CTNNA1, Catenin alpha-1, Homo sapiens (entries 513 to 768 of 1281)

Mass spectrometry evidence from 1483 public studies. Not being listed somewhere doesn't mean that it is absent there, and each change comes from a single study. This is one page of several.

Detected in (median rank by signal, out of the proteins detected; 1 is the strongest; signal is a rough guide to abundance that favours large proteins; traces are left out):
• hair shaft; #240 of 440 (1 study)
• olfactory neuroepithelial cells; #620 of 2900 (1 study)
• SU-DIPGXIII cells; #590 of 2600 (1 study)
• intestine; #570 of 2400 (2 studies, 450 to 680)
• urine; #580 of 2500 (2 studies, 550 to 600)
• cardiac microtissue; #670 of 3300 (1 study)
• MDA-MB-231 cells; #780 of 4500 (37 studies, middle half 440 to 1100)
• OVSAHO cells; #820 of 5000 (1 study)
• SW48 cells; #680 of 3400 (1 study)
• NCI-H929 cells; #1100 of 8500 (1 study)
• iPSC-derived dopaminergic neurons; #1100 of 8800 (1 study)
• myocardium; #630 of 2800 (1 study)
• OCI-AML5 cells; #920 of 5900 (1 study)
• cardiac organoids; #850 of 5000 (2 studies, 310 to 1400)
• glomerulus; #490 of 1700 (4 studies, 280 to 2400)
• left ventricle myocardium; #620 of 2700 (3 studies, 370 to 700)
• DKFZ-BT66 cells; #920 of 5700 (1 study)
• LNCaP-abl cells; #530 of 1900 (1 study)
• upper respiratory tract swabs (Homo sapiens with Severe acute respiratory syndrome coronavirus 2); #430 of 1200 (1 study)
• liver microtissues; #450 of 1300 (1 study)
• 3D bone model; #720 of 3300 (1 study)
• MelJuSo cells; #880 of 5000 (2 studies, 360 to 1400)
• iPSC-derived cardiomyocyte differentiation culture; #820 of 4400 (1 study)
• saliva; #430 of 1200 (1 study)
• Huh7 cells (Homo sapiens with Dengue virus); #530 of 1800 (1 study)
• myotubes; #630 of 2500 (3 studies, 580 to 770)
• hepatocyte spheroids; #700 of 3200 (3 studies, 500 to 770)
• QH cells; #750 of 3500 (1 study)
• thyroid; #550 of 1900 (3 studies, 230 to 1200)
• skull bone marrow; #830 of 4300 (1 study)
• olfactory mucosa; #730 of 3300 (1 study)
• primary hepatocytes; #890 of 4900 (3 studies, 320 to 900)
• gingival crevicular fluid (Homo sapiens with microbial community); #630 of 2500 (1 study)
• HFF-1 cells (Homo sapiens with Monkeypox virus); #710 of 3000 (1 study)
• SK-N-SH cells (Homo sapiens with Japanese encephalitis virus); #720 of 3200 (1 study)
• A673 cells; #990 of 5900 (2 studies, 440 to 1500)
• PSN1 cells; #1200 of 8900 (1 study)
• HEK293 cells; #950 of 5400 (49 studies, middle half 680 to 1300)
• HMEC-1 cells; #750 of 3300 (1 study)
• tumor pericytes; #980 of 5600 (1 study)
• JHOC-5 cells; #1100 of 6900 (2 studies, 940 to 1200)
• SK-N-SH cells (Homo sapiens with West Nile virus); #740 of 3200 (1 study)
• SKM-1 cells; #1000 of 6000 (1 study)
• endometrial stromal cells; #480 of 1300 (1 study)
• MO3.13 cells; #560 of 1700 (3 studies, 310 to 630)
• vertebra bone marrow; #1000 of 5400 (1 study)
• teratoma; #800 of 3400 (1 study)
• SUIT-2 cells; #680 of 2500 (1 study)
• adrenal medulla; #670 of 2400 (1 study)
• HEK293T cells (Homo sapiens with Severe acute respiratory syndrome coronavirus 2); #990 of 5200 (1 study)
• colon submucosa/wall; #750 of 3000 (1 study)
• THP-1 macrophages (Homo sapiens with Vaccinia virus); #1200 of 7200 (1 study)
• Mast97 cells; #1300 of 8700 (1 study)
• H1792 cells; #750 of 2900 (1 study)
• skeletal muscle organoids; #420 of 920 (1 study)
• 92-1 cells; #760 of 2900 (1 study)
• SD-1 cells; #1100 of 5700 (1 study)
• telencephalic organoids; #1100 of 5900 (1 study)
• NCH82 cells; #720 of 2600 (1 study)
• IMR-90 cells; #1200 of 7500 (1 study)
• infrarenal aorta; #700 of 2300 (1 study)
• T-REx-293 cells; #1200 of 7100 (2 studies, 920 to 1500)
• thoracic aorta; #1200 of 6800 (1 study)
• monocyte-derived mature dendritic cells; #920 of 3900 (1 study)
• dermis; #740 of 2500 (2 studies, 470 to 1000)
• AGS cells; #1100 of 5300 (3 studies, 210 to 1100)
• muscle-tendon tissue; #820 of 3000 (1 study)
• endometrial organoids; #480 of 1100 (1 study)
• iPSC-derived microglia; #1200 of 6500 (3 studies, 1100 to 3900)
• HCT-15 cells; #1100 of 5900 (2 studies, 760 to 1500)
• BEAS-2B cells; #750 of 2500 (3 studies, 520 to 830)
• 143B cells; #1000 of 4500 (1 study)
• HCA2 fibroblasts; #670 of 2000 (1 study)
• brain; #1100 of 5100 (3 studies, 930 to 1400)
• Panc-1 cells; #1200 of 5900 (6 studies, 500 to 2600)
• induced neurons; #1200 of 5900 (5 studies, 600 to 1900)
• SK-N-BE(2) cells (Homo sapiens with Human alphaherpesvirus 3); #1100 of 5600 (1 study)
• right ventricle myocardium; #780 of 2600 (1 study)
• dental pulp; #450 of 870 (1 study)
• HEK293T cells; #1100 of 4900 (49 studies, middle half 860 to 1500)
• mature monocyte-derived dendritic cells; #940 of 3800 (1 study)
• outer annulus fibrosus; #600 of 1500 (1 study)
• brown adipocytes; #850 of 3100 (1 study)
• 786-O cells; #670 of 1900 (2 studies, 430 to 910)
• 3D intestinal model; #510 of 1100 (1 study)
• Huh7 cells (Homo sapiens with Zika virus); #660 of 1800 (1 study)
• C3A cells; #910 of 3400 (1 study)
• HEK293A cells; #1000 of 4400 (1 study)
• A549-ACE2 cells (Homo sapiens with Severe acute respiratory syndrome-related coronavirus); #1200 of 5700 (1 study)
• HT-1080 cells; #1100 of 5000 (5 studies, 520 to 1700)
• melanoma tumor; #830 of 2700 (1 study)
• pancreatic β-like cell spheroids; #780 of 2400 (1 study)
• BT12 cells; #780 of 2400 (1 study)
• BT40 cells; #1100 of 4600 (1 study)
• SK-N-BE(2) cells; #1300 of 6600 (2 studies, 1000 to 1600)
• 3D intestinal model (Homo sapiens with Entamoeba histolytica); #570 of 1200 (1 study)
• ovary; #970 of 3600 (2 studies, 920 to 1000)
• BE(2)-C cells; #1200 of 5400 (2 studies)
• HepAD38 cells; #1100 of 4400 (1 study)
• visceral adipose tissue; #780 of 2300 (3 studies, 710 to 960)
• QBI-293 cells; #1400 of 7000 (1 study)
• duodenum; #600 of 1300 (2 studies, 480 to 720)
• NCI-H838 cells; #930 of 3100 (1 study)
• subcutaneous adipose tissue; #930 of 3100 (4 studies, 800 to 1700)
• right atrial appendage; #1100 of 3900 (1 study)
• Caki-1 cells; #800 of 2200 (1 study)
• rectal cancer; #1100 of 4000 (1 study)
• HEL92.1.7 cells; #1300 of 5800 (1 study)
• U-87 MG cells; #1200 of 5200 (4 studies, 840 to 1700)
• uterosacral ligament; #510 of 870 (1 study)
• Huh-7 Lunet cells; #890 of 2700 (1 study)
• Huh7 cells (Homo sapiens with Poliovirus); #730 of 1800 (1 study)
• pheochromocytoma cells; #1000 of 3600 (1 study)
• H1944 cells; #900 of 2700 (1 study)
• nasal secretions; #650 of 1400 (1 study)
• ocular surface; #700 of 1600 (1 study)
• tear fluid and conjunctival cells; #580 of 1100 (1 study)
• pelvis bone marrow; #1300 of 5500 (1 study)
• intracellular in epithelial cells (Pseudomonas aeruginosa with Homo sapiens); #1100 of 4200 (1 study)
• NALM-6 cells; #1600 of 8100 (1 study)
• epithelial cells; #950 of 2900 (1 study)
• cultured adipocytes; #1400 of 6000 (1 study)
• RS4;11 cells; #1400 of 5800 (1 study)
• iPSC-derived cortical neurons; #1300 of 5500 (2 studies, 370 to 2300)
• MAST109 cells; #1700 of 8700 (1 study)
• iPSC-derived neural stem cells (Homo sapiens with Dengue virus); #700 of 1500 (1 study)
• amniotic fluid cells; #860 of 2200 (2 studies, 580 to 1100)
• T-ALL cells; #1600 of 7500 (1 study)
• BLM cells; #1600 of 7700 (1 study)
• HepG2 cells; #1400 of 5800 (21 studies, middle half 1200 to 1800)
• HCC38 cells; #580 of 960 (1 study)
• SEM cells; #1700 of 8100 (1 study)
• NLF cells; #1100 of 3600 (1 study)
• cortical neurons; #870 of 2200 (1 study)
• NBL-S cells; #1200 of 3900 (1 study)
• meninges; #1000 of 2800 (2 studies)
• DKFZ-BT40 cells; #1400 of 5600 (1 study)
• 2-cell embryo; #1500 of 6100 (1 study)
• temporal artery; #1200 of 4200 (1 study)
• Huh7 xenograft tumor (Homo sapiens with Mus musculus); #1300 of 4400 (1 study)
• Merkel cell carcinoma xenograft tumor (Homo sapiens with Mus musculus); #2000 of 11000 (1 study)
• high-grade glioma; #1100 of 3500 (2 studies, 920 to 1400)
• CHP-212 cells; #850 of 1900 (1 study)
• cytotrophoblast progenitor cells; #1100 of 2900 (1 study)
• UMRC-2 cells; #960 of 2400 (1 study)
• LUHMES cells; #1400 of 4700 (2 studies, 1100 to 1600)
• iPSC-derived midbrain dopaminergic neurons; #1600 of 6800 (2 studies, 1500 to 1800)
• iPSC-derived neural stem cells; #770 of 1500 (1 study)
• temporal lobe; #1200 of 3800 (1 study)
• MIA PaCa-2 cells; #1500 of 5600 (10 studies, middle half 850 to 2100)
• KCNR cells; #1900 of 8700 (1 study)
• SUIT-2.028 cells; #850 of 1700 (1 study)
• RKO cells; #1600 of 5900 (7 studies, 720 to 2400)
• PANC-1 and stellate cell co-culture; #960 of 2200 (1 study)
• cartilage chondrocytes; #1100 of 3100 (1 study)
• articular chondrocytes; #1800 of 7200 (1 study)
• VL-17A cells; #1600 of 6100 (1 study)
• carotid atherosclerotic plaque; #1100 of 3000 (2 studies, 520 to 1800)
• OMM2.5 cells; #1200 of 3400 (1 study)
• MDA-MB-436 cells; #850 of 1600 (1 study)
• MEG-01 cells; #1800 of 7300 (2 studies)
• patient-derived glioblastoma cells; #1400 of 4100 (1 study)
• SK-HEP-1 cells; #1300 of 3600 (1 study)
• germinal vesicle oocytes; #1700 of 6000 (1 study)
• lens; #680 of 980 (1 study)
• SK-MEL-239 cells; #1500 of 4700 (1 study)
• iPSC-derived neural stem cells (Homo sapiens with Zika virus); #840 of 1500 (1 study)
• mature monocyte-derived dendritic cells (Homo sapiens with human herpesvirus 2); #1400 of 3800 (1 study)
• tear fluid; #1100 of 2700 (6 studies, 440 to 1400)
• differentiated SH-SY5Y cells; #810 of 1300 (1 study)
• parietal cortex; #1300 of 3700 (1 study)
• carotid artery; #1000 of 2200 (1 study)
• NB1 cells; #2000 of 8300 (2 studies, 1400 to 2700)
• bronchoalveolar lavage fluid; #1300 of 3200 (2 studies, 330 to 2200)
• A2780 cells; #1700 of 6100 (4 studies, 410 to 3300)
• H1299 cells; #1900 of 7300 (3 studies, 1900 to 2100)
• NCI-H2030 cells; #1700 of 5600 (2 studies, 1200 to 2200)
• SK-N-BE(2)-C cells; #1600 of 4700 (1 study)
• lung alveoli; #940 of 1700 (1 study)
• bile; #1000 of 2000 (2 studies, 870 to 1200)
• occipital cortex; #1400 of 3800 (1 study)
• trigeminal ganglion; #1100 of 2300 (1 study)
• SiHa cells; #880 of 1400 (1 study)
• KBM-7 cells; #2000 of 7500 (1 study)
• mature monocyte-derived dendritic cells (Homo sapiens with human herpesvirus 1); #1400 of 3800 (1 study)
• ES-2 cells; #1600 of 4800 (1 study)
• HepaRG cells; #1100 of 2200 (3 studies, 400 to 1200)
• olfactory bulb; #1300 of 3000 (2 studies, 800 to 1800)
• Kasumi-1 cells; #1600 of 4500 (3 studies, 1100 to 2500)
• monocyte-derived mature dendritic cells (Homo sapiens with Human alphaherpesvirus 2); #1500 of 3900 (1 study)
• tumor interstitial fluid; #1100 of 2200 (1 study)
• occipital artery; #1600 of 4200 (1 study)
• monocyte-derived mature dendritic cells (Homo sapiens with Human alphaherpesvirus 1); #1500 of 3900 (1 study)
• IMR-32 cells; #1400 of 3200 (1 study)
• skeletal muscle fibers; #1200 of 2400 (3 studies, 1100 to 1400)
• white matter; #1800 of 5200 (2 studies)
• OCI-Ly1 cells; #2300 of 7900 (1 study)
• anus; #1300 of 2600 (1 study)
• temporal cortex; #1800 of 4800 (2 studies, 1700 to 1800)
• prostate tumor orthograft (Homo sapiens with Mus musculus); #1400 of 3000 (1 study)
• skin-derived mast cells; #1700 of 4100 (1 study)
• blood platelets; #1700 of 4100 (1 study)
• LP-1 cells; #2400 of 8100 (1 study)
• aortic smooth muscle cells; #1900 of 5300 (1 study)
• OPM-2 cells; #2400 of 8100 (1 study)
• NCI-H660 cells; #2700 of 9500 (1 study)
• adipocytes; #1700 of 3700 (2 studies, 1500 to 1800)
• MOLM-13 cells; #2400 of 7600 (2 studies, 2000 to 2800)
• pelvis; #2000 of 5400 (1 study)
• CD34+ hematopoietic stem/progenitor cells; #2300 of 7000 (1 study)
• SIG-M5 cells; #2100 of 5800 (1 study)
• OCI-AML2 cells; #2200 of 6100 (1 study)
• SK-MEL-2 cells; #2300 of 6600 (1 study)
• brainstem; #1800 of 4000 (1 study)
• LN-18 cells; #1300 of 2300 (1 study)
• substantia nigra; #2000 of 5000 (2 studies, 1700 to 2300)
• prefrontal cortex; #2600 of 8500 (1 study)
• skeletal muscle; #1600 of 3100 (8 studies, middle half 620 to 2600)
• H1688 cells; #1300 of 2200 (1 study)
• femoral artery; #1700 of 3600 (1 study)
• seminal vesicle; #1200 of 1800 (1 study)
• dental plaque (microbial community with Homo sapiens); #1400 of 2500 (1 study)
• soleus muscle; #2000 of 4700 (2 studies, 1800 to 2100)
• OV81.2 cells; #2500 of 7200 (1 study)
• skull; #1900 of 4200 (2 studies, 1800 to 2000)
• IGROV1 cells; #2100 of 5200 (1 study)
• dentate gyrus; #2100 of 4900 (1 study)
• ML-2 cells; #2200 of 5800 (1 study)
• vertebra; #2200 of 5700 (1 study)
• double-positive cells; #2300 of 5800 (1 study)
• cortical plate; #1500 of 2600 (1 study)
• THP-1 cells; #2300 of 5900 (10 studies, middle half 1900 to 3200)
• oocytes; #1300 of 1900 (1 study)
• MM.1S cells; #2300 of 5600 (6 studies, 960 to 3600)
• HD-MB03 cells; #2000 of 4300 (2 studies, 1100 to 3000)
• OCI-AML3 cells; #2200 of 5200 (2 studies, 1500 to 2900)
• triple-negative breast cancer cells; #1500 of 2300 (1 study)
• hippocampal graft (Homo sapiens with Mus musculus); #2700 of 7600 (1 study)
• aortic valve; #2000 of 3800 (1 study)
• microglia; #2700 of 7200 (1 study)
• monocytes; #2000 of 3900 (1 study)
• thrombus; #1500 of 2300 (1 study)
• Jurkat cells; #2600 of 6500 (14 studies, middle half 2400 to 3000)
• ME-1 cells; #2500 of 5800 (1 study)
• RC-K8 cells; #2900 of 7800 (1 study)
• H460 cells; #2300 of 4800 (2 studies, 610 to 4000)
• frontal cortex; #2000 of 3700 (3 studies, 1500 to 4200)
• cerebellum; #2000 of 3500 (4 studies, 840 to 2000)
• MV4-11 cells; #2800 of 6700 (5 studies, 1500 to 3800)
• monocyte-derived macrophages; #2600 of 5700 (4 studies, 2000 to 3800)
• medulla oblongata; #1900 of 2900 (1 study)
• K562 cells; #2700 of 6200 (19 studies, middle half 2100 to 3200)
• cerebral cortex; #2600 of 5600 (3 studies, 2600 to 3300)
• sperm; #2900 of 6800 (2 studies, 2000 to 3800)
• AMO-1 cells; #2200 of 3900 (2 studies, 1800 to 2600)
• intermediate monocytes; #2300 of 4100 (1 study)